Title: TST Thiosulfate sulfurtransferase in Gallus gallus

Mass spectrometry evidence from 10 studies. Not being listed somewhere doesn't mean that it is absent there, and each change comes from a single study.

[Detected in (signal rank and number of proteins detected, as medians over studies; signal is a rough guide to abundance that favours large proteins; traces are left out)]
  liver — no. 300 of 3300 (2 studies, 280 to 330)
  breast muscle — no. 770 of 1300 (1 study)
  chondrogenic micromass culture — no. 1700 of 5900 (1 study)
  brain — no. 1900 of 6300 (1 study)
  DT40 cells — no. 2000 of 5100 (2 studies, 1500 to 2500)
  bursa of Fabricius (Gallus gallus with Reticuloendotheliosis virus) — no. 2400 of 5600 (1 study)
  midbrain — no. 3000 of 5800 (1 study)

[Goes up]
  day 6 vs day 1 of chondrogenic culture [chondrogenic micromass cultures from chicken embryonic limb bud chondroprogenitor cells]: 1.9× (n=3)

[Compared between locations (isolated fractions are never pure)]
  migrasomes (trypsin) vs cell body [Gallus gallus embryo cells]: 2× higher (n=2)